**Filip1l Filamin A interacting protein 1-like, Rattus norvegicus**

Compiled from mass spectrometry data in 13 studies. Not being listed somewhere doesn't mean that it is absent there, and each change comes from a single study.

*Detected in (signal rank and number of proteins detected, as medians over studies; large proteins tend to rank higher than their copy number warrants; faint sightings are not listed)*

• cardiomyocytes — rank 2200 of 4700 (2 studies, 2100 to 2300)
• NR8383 cells — rank 2600 of 6000 (1 study)
• cardiac fibroblasts — rank 1800 of 2800 (1 study)
• bone marrow mesenchymal stromal cells — rank 3500 of 7300 (1 study)
• heart — rank 3300 of 6500 (2 studies, 2400 to 4200)
• astrocytes — rank 2500 of 3700 (1 study)
• atrial cardiomyocytes — rank 2900 of 4400 (1 study)

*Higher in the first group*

• 7-day myotubes vs undifferentiated myoblasts — membrane-enriched fraction of rat L6 myoblast cell line differentiated into myotubes — 1.4x (n=3)
• Tbx18 transduction vs GFP transduction — neonatal rat ventricular myocytes in culture — 1.8x (n=5)

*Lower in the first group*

• iE-DAP with CDX vs iE-DAP alone — rat alveolar macrophage NR8383 cells — 1.5x (n=4)

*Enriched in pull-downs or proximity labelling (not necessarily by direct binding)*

• Cypher-BioID2 pull-down vs BioID2 alone — streptavidin pull-downs of biotinylated proteins from neonatal rat ventricular cardiomyocytes expressing BioID2 — 2.6x (n=3)

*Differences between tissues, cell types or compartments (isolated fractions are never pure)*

• cardiac fibroblasts vs cardiomyocytes — Rattus norvegicus — 2.3x higher (n=3)

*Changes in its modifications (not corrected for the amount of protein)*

• S1045 phosphorylation (D4A900): aripiprazole vs untreated — differentiated rat L6 myotubes — 2.5x lower (n=4)
• S1045 phosphorylation (D4A900): thapsigargin vs untreated — differentiated rat L6 myotubes — 2.2x higher (n=4)
• S1050 phosphorylation (D4A900): hyperosmotic stress vs untreated — differentiated rat L6 myotubes — 2.4x higher (n=3)
• T984 phosphorylation (D4A900): hyperosmotic stress vs untreated — differentiated rat L6 myotubes — 2.9x lower (n=3)
• T992 phosphorylation (D4A900): hyperosmotic stress vs untreated — differentiated rat L6 myotubes — 4.1x lower (n=3)